**Extracellular vesicles from human MOLM-14 AML cells treated with 100 nM crenolanib versus DMSO (1 to 329 of 989)**

Crenolanib is a kinase inhibitor targeting FLT3, which is constitutively activated in MOLM-14 acute myeloid leukaemia cells. Cells were treated with 100 nM crenolanib or DMSO for 48 h in EV-depleted medium. Secreted vesicles were then purified by tangential flow filtration and size-exclusion chromatography.

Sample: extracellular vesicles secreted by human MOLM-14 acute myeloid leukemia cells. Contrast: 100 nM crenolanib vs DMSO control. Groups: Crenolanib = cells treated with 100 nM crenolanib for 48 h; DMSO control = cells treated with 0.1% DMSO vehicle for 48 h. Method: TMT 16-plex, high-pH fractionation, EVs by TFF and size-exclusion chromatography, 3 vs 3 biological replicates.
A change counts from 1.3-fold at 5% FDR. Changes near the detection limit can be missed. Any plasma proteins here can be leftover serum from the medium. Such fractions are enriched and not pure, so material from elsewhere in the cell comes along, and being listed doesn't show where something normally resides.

Of 2826 proteins compared, 357 were higher and 632 lower in “Crenolanib” than in “DMSO control”.

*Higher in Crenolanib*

| symbol | name | fold | replicates agreeing |
| --- | --- | --- | --- |
| CNR2 | Cannabinoid receptor 2 | 2.4x | 3/3 |
| LMNB2 | Lamin-B2 | 2.4x | 3/3 |
| LILRB3/LILRA6 | Leukocyte immunoglobulin-like receptor subfamily B member 3 | 2.3x | 3/3 |
| PNN | Pinin | 2.2x | 3/3 |
| OPA1 | Dynamin-like GTPase OPA1, mitochondrial | 2.2x | 3/3 |
| NDRG2 | Protein NDRG2 | 2.2x | 3/3 |
| RABL6 | Rab-like protein 6 | 2.2x | 3/3 |
| TRA2B | Transformer-2 protein homolog beta | 2.2x | 3/3 |
| CXCR4 | C-X-C chemokine receptor type 4 | 2.1x | 3/3 |
| DCPS | m7GpppX diphosphatase | 2.1x | 3/3 |
| SRSF1 | Serine/arginine-rich splicing factor 1 | 2x | 3/3 |
| SRSF7 | Serine/arginine-rich splicing factor 7 | 2x | 3/3 |
| VAT1 | Synaptic vesicle membrane protein VAT-1 homolog | 2x | 3/3 |
| GSDME | Gasdermin-E | 1.9x | 3/3 |
| SEPHS1 | Selenide, water dikinase 1 | 1.9x | 3/3 |
| TMEM94 | Transmembrane protein 94 | 1.9x | 3/3 |
| RRAGA | Ras-related GTP-binding protein A | 1.9x | 3/3 |
| RMDN1 | Regulator of microtubule dynamics protein 1 | 1.9x | 3/3 |
| RPA2 | Replication protein A 32 kDa subunit | 1.9x | 3/3 |
| PTGES2 | Prostaglandin E synthase 2 | 1.9x | 3/3 |
| BCLAF1 | Bcl-2-associated transcription factor 1 | 1.9x | 3/3 |
| VAT1L | Synaptic vesicle membrane protein VAT-1 homolog-like | 1.9x | 3/3 |
| NCBP2 | Nuclear cap-binding protein subunit 2 | 1.8x | 3/3 |
| CPSF7 | Cleavage and polyadenylation specificity factor subunit 7 | 1.8x | 3/3 |
| APIP | Methylthioribulose-1-phosphate dehydratase | 1.8x | 3/3 |
| HMBS | Porphobilinogen deaminase | 1.8x | 3/3 |
| HTATIP2 | Protein HTATIP2 | 1.8x | 3/3 |
| NDRG3 | Protein NDRG3 | 1.8x | 3/3 |
| RAB3D | Ras-related protein Rab-3D | 1.8x | 3/3 |
| SAR1A | Small COPII coat GTPase SAR1A | 1.8x | 3/3 |
| SAR1B | Small COPII coat GTPase SAR1B | 1.8x | 3/3 |
| DDX46 | Probable ATP-dependent RNA helicase DDX46 | 1.8x | 3/3 |
| LMNA | Prelamin-A/C | 1.7x | 3/3 |
| PSME3 | Proteasome activator complex subunit 3 | 1.7x | 3/3 |
| PPP4R3A | Serine/threonine-protein phosphatase 4 regulatory subunit 3A | 1.7x | 3/3 |
| SRSF3 | Serine/arginine-rich splicing factor 3 | 1.7x | 3/3 |
| RRAGC/RRAGD | Ras-related GTP-binding protein C | 1.7x | 3/3 |
| NAE1 | NEDD8-activating enzyme E1 regulatory subunit | 1.7x | 3/3 |
| PPIL3 | Peptidyl-prolyl cis-trans isomerase-like 3 | 1.7x | 3/3 |
| CAMK2D | Calcium/calmodulin-dependent protein kinase type II subunit delta | 1.7x | 3/3 |
| PRP4K | Serine/threonine-protein kinase PRP4 homolog | 1.7x | 3/3 |
| DSP | Desmoplakin | 1.7x | 3/3 |
| KBTBD11 | Kelch repeat and BTB domain-containing protein 11 | 1.7x | 3/3 |
| SAE1 | SUMO-activating enzyme subunit 1 | 1.7x | 3/3 |
| ISOC1 | Isochorismatase domain-containing protein 1 | 1.7x | 3/3 |
| MNDA | Myeloid cell nuclear differentiation antigen | 1.7x | 3/3 |
| SRSF10 | Serine/arginine-rich splicing factor 10 | 1.7x | 3/3 |
| EXOSC2 | Exosome complex component RRP4 | 1.7x | 3/3 |
| SRRM2 | Serine/arginine repetitive matrix protein 2 | 1.7x | 3/3 |
| CALHM2 | Calcium homeostasis modulator protein 2 | 1.7x | 3/3 |
| PPM1G | Protein phosphatase 1G | 1.7x | 3/3 |
| HNRNPL | Heterogeneous nuclear ribonucleoprotein L | 1.6x | 3/3 |
| UBLCP1 | Ubiquitin-like domain-containing CTD phosphatase 1 | 1.6x | 3/3 |
| FBXL20 | F-box/LRR-repeat protein 20 | 1.6x | 3/3 |
| LNPEP | Leucyl-cystinyl aminopeptidase | 1.6x | 3/3 |
| SERPINB6 | Serpin B6 | 1.6x | 3/3 |
| ASS1 | Argininosuccinate synthase | 1.6x | 3/3 |
| THRAP3 | Thyroid hormone receptor-associated protein 3 | 1.6x | 3/3 |
| ASH2L | Set1/Ash2 histone methyltransferase complex subunit ASH2 | 1.6x | 3/3 |
| ANTXR2 | Anthrax toxin receptor 2 | 1.6x | 3/3 |
| HNRNPD | Heterogeneous nuclear ribonucleoprotein D0 | 1.6x | 3/3 |
| ILF3 | Interleukin enhancer-binding factor 3 | 1.6x | 3/3 |
| PITHD1 | PITH domain-containing protein 1 | 1.6x | 3/3 |
| CUL4B | Cullin-4B | 1.6x | 3/3 |
| CPSF6 | Cleavage and polyadenylation specificity factor subunit 6 | 1.6x | 3/3 |
| MAGOHB/MAGOH | Protein mago nashi homolog 2 | 1.6x | 3/3 |
| PRDX2 | Peroxiredoxin-2 | 1.6x | 3/3 |
| HEBP1 | Heme-binding protein 1 | 1.6x | 3/3 |
| TPD52L2 | Tumor protein D54 | 1.6x | 3/3 |
| PSMB7 | Proteasome subunit beta type-7 | 1.6x | 3/3 |
| ILF2 | Interleukin enhancer-binding factor 2 | 1.6x | 3/3 |
| SFPQ | Splicing factor, proline- and glutamine-rich | 1.6x | 3/3 |
| API5 | Apoptosis inhibitor 5 | 1.6x | 3/3 |
| UBR1 | E3 ubiquitin-protein ligase UBR1 | 1.6x | 3/3 |
| CORO1A | Coronin-1A | 1.6x | 3/3 |
| CTBP1 | C-terminal-binding protein 1 | 1.6x | 3/3 |
| WDR82 | WD repeat-containing protein 82 | 1.6x | 3/3 |
| PSPC1 | Paraspeckle component 1 | 1.6x | 3/3 |
| DERA | Deoxyribose-phosphate aldolase | 1.6x | 3/3 |
| APOBR | Apolipoprotein B receptor | 1.6x | 3/3 |
| TYMP | Thymidine phosphorylase | 1.6x | 3/3 |
| OSBP | Oxysterol-binding protein 1 | 1.6x | 3/3 |
| UBA3 | NEDD8-activating enzyme E1 catalytic subunit | 1.6x | 3/3 |
| GAS7 | Growth arrest-specific protein 7 | 1.5x | 3/3 |
| SAP18 | Histone deacetylase complex subunit SAP18 | 1.5x | 3/3 |
| PSMA2 | Proteasome subunit alpha type-2 | 1.5x | 3/3 |
| ECHDC1 | Ethylmalonyl-CoA decarboxylase | 1.5x | 3/3 |
| PSME1 | Proteasome activator complex subunit 1 | 1.5x | 3/3 |
| RTN2 | Reticulon-2 | 1.5x | 3/3 |
| NUDT21 | Cleavage and polyadenylation specificity factor subunit 5 | 1.5x | 3/3 |
| HCFC1 | Host cell factor 1 | 1.5x | 3/3 |
| SF3A3 | Splicing factor 3A subunit 3 | 1.5x | 3/3 |
| LANCL2 | LanC-like protein 2 | 1.5x | 3/3 |
| NUP50 | Nuclear pore complex protein Nup50 | 1.5x | 3/3 |
| UGP2 | UTP--glucose-1-phosphate uridylyltransferase | 1.5x | 3/3 |
| TMED8 | Protein TMED8 | 1.5x | 3/3 |
| RPP30 | Ribonuclease P protein subunit p30 | 1.5x | 3/3 |
| MAN2C1 | Alpha-mannosidase 2C1 | 1.5x | 3/3 |
| SNRPA | U1 small nuclear ribonucleoprotein A | 1.5x | 3/3 |
| MTA2 | Metastasis-associated protein MTA2 | 1.5x | 3/3 |
| NSL1 | Kinetochore-associated protein NSL1 homolog | 1.5x | 3/3 |
| PDCD4 | Programmed cell death protein 4 | 1.5x | 3/3 |
| NUCKS1 | Nuclear ubiquitous casein and cyclin-dependent kinase substrate 1 | 1.5x | 3/3 |
| HNRNPR | Heterogeneous nuclear ribonucleoprotein R | 1.5x | 3/3 |
| SERPINB1 | Leukocyte elastase inhibitor | 1.5x | 3/3 |
| TSN | Translin | 1.5x | 3/3 |
| FKBP5 | Peptidyl-prolyl cis-trans isomerase FKBP5 | 1.5x | 3/3 |
| PLEKHO2 | Pleckstrin homology domain-containing family O member 2 | 1.5x | 3/3 |
| ATP2B4 | Plasma membrane calcium-transporting ATPase 4 | 1.5x | 3/3 |
| STXBP5 | Syntaxin-binding protein 5 | 1.5x | 3/3 |
| WDR5 | WD repeat-containing protein 5 | 1.5x | 3/3 |
| STAG2 | Cohesin subunit SA-2 | 1.5x | 3/3 |
| AGL | Glycogen debranching enzyme | 1.5x | 3/3 |
| ACBD3 | Golgi resident protein GCP60 | 1.5x | 3/3 |
| UBA2 | SUMO-activating enzyme subunit 2 | 1.5x | 3/3 |
| F13A1 | Coagulation factor XIII A chain | 1.5x | 3/3 |
| SF3A1 | Splicing factor 3A subunit 1 | 1.5x | 3/3 |
| PYGB | Glycogen phosphorylase, brain form | 1.5x | 3/3 |
| LMNB1 | Lamin-B1 | 1.5x | 3/3 |
| RAB37 | Ras-related protein Rab-37 | 1.5x | 3/3 |
| ARHGAP45 | Rho GTPase-activating protein 45 | 1.5x | 3/3 |
| CBX3 | Chromobox protein homolog 3 | 1.5x | 3/3 |
| POLD2 | DNA polymerase delta subunit 2 | 1.5x | 3/3 |
| LUC7L2 | Putative RNA-binding protein Luc7-like 2 | 1.5x | 3/3 |
| UBA1 | Ubiquitin-like modifier-activating enzyme 1 | 1.5x | 3/3 |
| DDX42 | ATP-dependent RNA helicase DDX42 | 1.5x | 3/3 |
| PYGL | Glycogen phosphorylase, liver form | 1.5x | 3/3 |
| DOCK11 | Dedicator of cytokinesis protein 11 | 1.5x | 3/3 |
| ADGRE2 | Adhesion G protein-coupled receptor E2 | 1.5x | 3/3 |
| PSMB9 | Proteasome subunit beta type-9 | 1.5x | 3/3 |
| FNBP1 | Formin-binding protein 1 | 1.5x | 3/3 |
| RPRD1B | Regulation of nuclear pre-mRNA domain-containing protein 1B | 1.5x | 3/3 |
| NDRG1 | Protein NDRG1 | 1.5x | 3/3 |
| CSTF1 | Cleavage stimulation factor subunit 1 | 1.5x | 3/3 |
| SET/SETSIP | Protein SET | 1.5x | 3/3 |
| PSMA3 | Proteasome subunit alpha type-3 | 1.5x | 3/3 |
| GDI2 | Rab GDP dissociation inhibitor beta | 1.5x | 3/3 |
| IDE | Insulin-degrading enzyme | 1.5x | 3/3 |
| LUC7L3 | Luc7-like protein 3 | 1.5x | 3/3 |
| PSMA7 | Proteasome subunit alpha type-7 | 1.5x | 3/3 |
| FCGRT | IgG receptor FcRn large subunit p51 | 1.5x | 3/3 |
| USP7 | Ubiquitin carboxyl-terminal hydrolase 7 | 1.5x | 3/3 |
| ATP1B3 | Sodium/potassium-transporting ATPase subunit beta-3 | 1.5x | 3/3 |
| SNRPA1 | U2 small nuclear ribonucleoprotein A' | 1.5x | 3/3 |
| RBBP4 | Histone-binding protein RBBP4 | 1.5x | 3/3 |
| DMAP1 | DNA methyltransferase 1-associated protein 1 | 1.5x | 3/3 |
| TGOLN2 | Trans-Golgi network integral membrane protein 2 | 1.5x | 3/3 |
| MAMDC2 | MAM domain-containing protein 2 | 1.5x | 3/3 |
| TECPR1 | Tectonin beta-propeller repeat-containing protein 1 | 1.5x | 3/3 |
| CTPS2 | CTP synthase 2 | 1.5x | 3/3 |
| RAN | GTP-binding nuclear protein Ran | 1.5x | 3/3 |
| CHMP6 | Charged multivesicular body protein 6 | 1.5x | 3/3 |
| ALAD | Delta-aminolevulinic acid dehydratase | 1.5x | 3/3 |
| ANP32A | Acidic leucine-rich nuclear phosphoprotein 32 family member A | 1.5x | 3/3 |
| PSPH | Phosphoserine phosphatase | 1.4x | 3/3 |
| SNRPD2 | Small nuclear ribonucleoprotein Sm D2 | 1.4x | 3/3 |
| PSMB4 | Proteasome subunit beta type-4 | 1.4x | 3/3 |
| RBM12 | RNA-binding protein 12 | 1.4x | 3/3 |
| RHOC | Rho-related GTP-binding protein RhoC | 1.4x | 3/3 |
| TKT | Transketolase | 1.4x | 3/3 |
| UBE2I | SUMO-conjugating enzyme UBC9 | 1.4x | 3/3 |
| CSTF3 | Cleavage stimulation factor subunit 3 | 1.4x | 3/3 |
| CPSF2 | Cleavage and polyadenylation specificity factor subunit 2 | 1.4x | 3/3 |
| EXOSC9 | Exosome complex component RRP45 | 1.4x | 3/3 |

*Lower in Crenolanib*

| gene | name | fold | replicates agreeing |
| --- | --- | --- | --- |
| SRGN | Serglycin | 6.7x | 3/3 |
| COL23A1/COL25A1 | Collagen alpha-1(XXIII) chain | 5.7x | 3/3 |
| CHST11 | Carbohydrate sulfotransferase 11 | 4.7x | 3/3 |
| RPS26/RPS26P11 | Small ribosomal subunit protein eS26 | 4.4x | 3/3 |
| RRM2 | Ribonucleoside-diphosphate reductase subunit M2 | 4.1x | 3/3 |
| PRG2 | Bone marrow proteoglycan | 4.1x | 3/3 |
| SLC7A2 | Cationic amino acid transporter 2 | 4.1x | 3/3 |
| RPL27A | Large ribosomal subunit protein uL15 | 4x | 3/3 |
| RPL14 | Large ribosomal subunit protein eL14 | 3.9x | 3/3 |
| SLC38A2 | Sodium-coupled neutral amino acid symporter 2 | 3.8x | 3/3 |
| RPL10/RPL10L | Large ribosomal subunit protein uL16 | 3.7x | 3/3 |
| RPL18A | Large ribosomal subunit protein eL20 | 3.6x | 3/3 |
| EVA1B | Protein eva-1 homolog B | 3.5x | 3/3 |
| EPX | Eosinophil peroxidase | 3.5x | 3/3 |
| AGRN | Agrin | 3.5x | 3/3 |
| PRTN3 | Myeloblastin | 3.5x | 3/3 |
| ADIPOR1 | Adiponectin receptor protein 1 | 3.5x | 3/3 |
| PLCD1 | 1-phosphatidylinositol 4,5-bisphosphate phosphodiesterase delta-1 | 3.5x | 3/3 |
| RPS8 | Small ribosomal subunit protein eS8 | 3.4x | 3/3 |
| RACGAP1 | Rac GTPase-activating protein 1 | 3.4x | 3/3 |
| KIF23 | Kinesin-like protein KIF23 | 3.4x | 3/3 |
| SLA | Src-like-adapter | 3.3x | 3/3 |
| CIT | Citron Rho-interacting kinase | 3.3x | 3/3 |
| GRAP | GRB2-related adapter protein | 3.3x | 3/3 |
| GAB1 | GRB2-associated-binding protein 1 | 3.3x | 3/3 |
| STX3 | Syntaxin-3 | 3.3x | 3/3 |
| CCDC50 | Coiled-coil domain-containing protein 50 | 3.3x | 3/3 |
| RPS27A/UBC/UBB/… | Ubiquitin-ribosomal protein eS31 fusion protein | 3.3x | 3/3 |
| TK1 | Thymidine kinase, cytosolic | 3.2x | 3/3 |
| RPL4 | Large ribosomal subunit protein uL4 | 3.2x | 3/3 |
| SHC1 | SHC-transforming protein 1 | 3.2x | 3/3 |
| PRC1 | Protein regulator of cytokinesis 1 | 3.2x | 3/3 |
| ELANE | Neutrophil elastase | 3.2x | 3/3 |
| SH3KBP1 | SH3 domain-containing kinase-binding protein 1 | 3.2x | 3/3 |
| RPL3 | Large ribosomal subunit protein uL3 | 3.2x | 3/3 |
| SLC1A3 | Excitatory amino acid transporter 1 | 3.1x | 3/3 |
| RPS9 | Small ribosomal subunit protein uS4 | 3x | 3/3 |
| SLC6A6 | Sodium- and chloride-dependent taurine transporter | 3x | 3/3 |
| RPL7 | Large ribosomal subunit protein uL30 | 3x | 3/3 |
| KIF14 | Kinesin-like protein KIF14 | 3x | 3/3 |
| GRB2 | Growth factor receptor-bound protein 2 | 3x | 3/3 |
| TJP2 | Tight junction protein 2 | 3x | 3/3 |
| CLIC1 | Chloride intracellular channel protein 1 | 2.9x | 3/3 |
| RPL24 | Large ribosomal subunit protein eL24 | 2.9x | 3/3 |
| RPL28 | Large ribosomal subunit protein eL28 | 2.9x | 3/3 |
| RPL17 | Large ribosomal subunit protein uL22 | 2.9x | 3/3 |
| DDX3Y | ATP-dependent RNA helicase DDX3Y | 2.9x | 3/3 |
| UBASH3B | Ubiquitin-associated and SH3 domain-containing protein B | 2.9x | 3/3 |
| RPL32 | Large ribosomal subunit protein eL32 | 2.8x | 3/3 |
| EVI2B | Protein EVI2B | 2.8x | 3/3 |
| TSPAN4 | Tetraspanin-4 | 2.8x | 3/3 |
| VCAN | Versican core protein | 2.8x | 3/3 |
| RPL21 | Large ribosomal subunit protein eL21 | 2.8x | 3/3 |
| SOS1 | Son of sevenless homolog 1 | 2.8x | 3/3 |
| SCARB1 | Scavenger receptor class B member 1 | 2.8x | 3/3 |
| AURKB | Aurora kinase B | 2.8x | 3/3 |
| SLC20A1 | Sodium-dependent phosphate transporter 1 | 2.8x | 3/3 |
| KIF2A | Kinesin-like protein KIF2A | 2.8x | 3/3 |
| RPL15 | Large ribosomal subunit protein eL15 | 2.8x | 3/3 |
| CLSTN1 | Calsyntenin-1 | 2.8x | 3/3 |
| RPL18 | Large ribosomal subunit protein eL18 | 2.7x | 3/3 |
| SPATA2 | Spermatogenesis-associated protein 2 | 2.7x | 3/3 |
| CBL | E3 ubiquitin-protein ligase CBL | 2.7x | 3/3 |
| BIRC5 | Baculoviral IAP repeat-containing protein 5 | 2.7x | 3/3 |
| CSNK2B | Casein kinase II subunit beta | 2.7x | 3/3 |
| CLIC4 | Chloride intracellular channel protein 4 | 2.7x | 3/3 |
| IQGAP3 | Ras GTPase-activating-like protein IQGAP3 | 2.7x | 3/3 |
| RPS2 | Small ribosomal subunit protein uS5 | 2.7x | 3/3 |
| TTK | Dual specificity protein kinase TTK | 2.7x | 3/3 |
| KIF4A | Chromosome-associated kinesin KIF4A | 2.7x | 3/3 |
| UBAP2L | Ubiquitin-associated protein 2-like | 2.7x | 3/3 |
| KIF2C | Kinesin-like protein KIF2C | 2.6x | 3/3 |
| BST2 | Bone marrow stromal antigen 2 | 2.6x | 3/3 |
| GAB2 | GRB2-associated-binding protein 2 | 2.6x | 3/3 |
| INPP5D | Phosphatidylinositol 3,4,5-trisphosphate 5-phosphatase 1 | 2.6x | 3/3 |
| SLC38A5 | Sodium-coupled neutral amino acid transporter 5 | 2.6x | 3/3 |
| KIF20B | Kinesin-like protein KIF20B | 2.6x | 3/3 |
| IDI1 | Isopentenyl-diphosphate Delta-isomerase 1 | 2.6x | 3/3 |
| TYRO3 | Tyrosine-protein kinase receptor TYRO3 | 2.6x | 3/3 |
| SLC2A3/SLC2A14 | Solute carrier family 2, facilitated glucose transporter member 3 | 2.6x | 3/3 |
| TRIM35 | E3 ubiquitin-protein ligase TRIM35 | 2.6x | 3/3 |
| MPO | Myeloperoxidase | 2.6x | 3/3 |
| DIAPH3 | Protein diaphanous homolog 3 | 2.6x | 3/3 |
| CDC123 | Translation initiation factor eIF2 assembly protein | 2.6x | 3/3 |
| RPL13 | Large ribosomal subunit protein eL13 | 2.5x | 3/3 |
| ANLN | Anillin | 2.5x | 3/3 |
| ICAM1 | Intercellular adhesion molecule 1 | 2.5x | 3/3 |
| MSN | Moesin | 2.5x | 3/3 |
| SORT1 | Sortilin | 2.5x | 3/3 |
| CYLD | Ubiquitin carboxyl-terminal hydrolase CYLD | 2.5x | 3/3 |
| ARHGEF39 | Rho guanine nucleotide exchange factor 39 | 2.5x | 3/3 |
| CD81 | CD81 antigen | 2.5x | 3/3 |
| CDCA8 | Borealin | 2.5x | 3/3 |
| NHERF1 | Na(+)/H(+) exchange regulatory cofactor NHE-RF1 | 2.5x | 3/3 |
| SPN | Leukosialin | 2.5x | 3/3 |
| SHCBP1 | SHC SH2 domain-binding protein 1 | 2.5x | 3/3 |
| SDC4 | Syndecan-4 | 2.5x | 3/3 |
| SCUBE1 | Signal peptide, CUB and EGF-like domain-containing protein 1 | 2.5x | 3/3 |
| RPL36 | Large ribosomal subunit protein eL36 | 2.5x | 3/3 |
| TYMS | Thymidylate synthase | 2.5x | 3/3 |
| PLK1 | Serine/threonine-protein kinase PLK1 | 2.5x | 3/3 |
| CD2AP | CD2-associated protein | 2.5x | 3/3 |
| PTPN11 | Tyrosine-protein phosphatase non-receptor type 11 | 2.5x | 3/3 |
| RPL13A | Large ribosomal subunit protein uL13 | 2.5x | 3/3 |
| ANKLE1 | Ankyrin repeat and LEM domain-containing protein 1 | 2.5x | 3/3 |
| FLT3 | Receptor-type tyrosine-protein kinase FLT3 | 2.5x | 3/3 |
| CD63 | CD63 antigen | 2.4x | 3/3 |
| SDC2 | Syndecan-2 | 2.4x | 3/3 |
| CBLB | E3 ubiquitin-protein ligase CBL-B | 2.4x | 3/3 |
| EMILIN2 | EMILIN-2 | 2.4x | 3/3 |
| INCENP | Inner centromere protein | 2.4x | 3/3 |
| SOS2 | Son of sevenless homolog 2 | 2.4x | 3/3 |
| MFGE8 | Lactadherin | 2.4x | 3/3 |
| PCM1 | Pericentriolar material 1 protein | 2.4x | 3/3 |
| PIK3R1 | Phosphatidylinositol 3-kinase regulatory subunit alpha | 2.4x | 3/3 |
| DAPK3 | Death-associated protein kinase 3 | 2.4x | 3/3 |
| PAG1 | Phosphoprotein associated with glycosphingolipid-enriched microdomains 1 | 2.4x | 3/3 |
| RPL36A | Large ribosomal subunit protein eL42 | 2.4x | 3/3 |
| RASSF2 | Ras association domain-containing protein 2 | 2.4x | 3/3 |
| VPS28 | Vacuolar protein sorting-associated protein 28 homolog | 2.4x | 3/3 |
| EDC4 | Enhancer of mRNA-decapping protein 4 | 2.3x | 3/3 |
| TEC | Tyrosine-protein kinase Tec | 2.3x | 3/3 |
| KIF11 | Kinesin-like protein KIF11 | 2.3x | 3/3 |
| TTC7A | Tetratricopeptide repeat protein 7A | 2.3x | 3/3 |
| CD93 | Complement component C1q receptor | 2.3x | 3/3 |
| AZU1 | Azurocidin | 2.3x | 3/3 |
| ATP5PB | ATP synthase peripheral stalk subunit b, mitochondrial | 2.3x | 3/3 |
| SPART | Spartin | 2.3x | 3/3 |
| PIK3R2 | Phosphatidylinositol 3-kinase regulatory subunit beta | 2.3x | 3/3 |
| APOBEC3B | DNA dC->dU-editing enzyme APOBEC-3B | 2.3x | 3/3 |
| YES1 | Tyrosine-protein kinase Yes | 2.3x | 3/3 |
| DCUN1D3 | DCN1-like protein 3 | 2.3x | 3/3 |
| RPL34 | Large ribosomal subunit protein eL34 | 2.3x | 3/3 |
| LAT2 | Linker for activation of T-cells family member 2 | 2.3x | 3/3 |
| SLC1A5 | Neutral amino acid transporter B(0) | 2.2x | 3/3 |
| HMGCS1 | Hydroxymethylglutaryl-CoA synthase, cytoplasmic | 2.2x | 3/3 |
| CCNYL1 | Cyclin-Y-like protein 1 | 2.2x | 3/3 |
| CEP55 | Centrosomal protein of 55 kDa | 2.2x | 3/3 |
| ORAI2 | Protein orai-2 | 2.2x | 3/3 |
| SERINC5 | Serine incorporator 5 | 2.2x | 3/3 |
| ITGA4 | Integrin alpha-4 | 2.2x | 3/3 |
| KIF21B/KIF21A/KIF27/… | Kinesin-like protein KIF21B | 2.2x | 3/3 |
| PPP1R18 | Phostensin | 2.2x | 3/3 |
| RPS11 | Small ribosomal subunit protein uS17 | 2.2x | 3/3 |
| LNX2 | Ligand of Numb protein X 2 | 2.2x | 3/3 |
| CRKL | Crk-like protein | 2.2x | 3/3 |
| RPS6 | Small ribosomal subunit protein eS6 | 2.2x | 3/3 |
| MITD1 | MIT domain-containing protein 1 | 2.2x | 3/3 |
| CRK | Adapter molecule crk | 2.2x | 3/3 |
| EHD2 | EH domain-containing protein 2 | 2.2x | 3/3 |
| IGSF10 | Immunoglobulin superfamily member 10 | 2.2x | 3/3 |
| RASGRP2 | RAS guanyl-releasing protein 2 | 2.2x | 3/3 |
| PLAU | Urokinase-type plasminogen activator | 2.2x | 3/3 |
| KIF20A | Kinesin-like protein KIF20A | 2.2x | 3/3 |
| PDXDC1/PDXDC2P | Pyridoxal-dependent decarboxylase domain-containing protein 1 | 2.2x | 3/3 |
| ABCF2 | ATP-binding cassette sub-family F member 2 | 2.2x | 3/3 |
| CD37 | Leukocyte antigen CD37 | 2.2x | 3/3 |
| MINK1 | Misshapen-like kinase 1 | 2.2x | 3/3 |
| INPPL1 | Phosphatidylinositol 3,4,5-trisphosphate 5-phosphatase 2 | 2.2x | 3/3 |
| EZR | Ezrin | 2.1x | 3/3 |
| OXSR1 | Serine/threonine-protein kinase OSR1 | 2.1x | 3/3 |
| TTYH3 | Protein tweety homolog 3 | 2.1x | 3/3 |
| PPP1R12A | Protein phosphatase 1 regulatory subunit 12A | 2.1x | 3/3 |
| M6PR | Cation-dependent mannose-6-phosphate receptor | 2.1x | 3/3 |
| SIPA1 | Signal-induced proliferation-associated protein 1 | 2.1x | 3/3 |

Several ribosomal proteins (RPS26, RPL27A, RPL14, RPL10, RPL18A, RPS8) and receptor-signalling adaptors (GAB1, GRAP, SLA) are depleted from vesicles of treated cells. So are myeloid granule proteins such as serglycin, PRG2, EPX and PRTN3. The increases include RNA-processing and splicing factors (SRSF1, SRSF7, TRA2B, PNN, BCLAF1).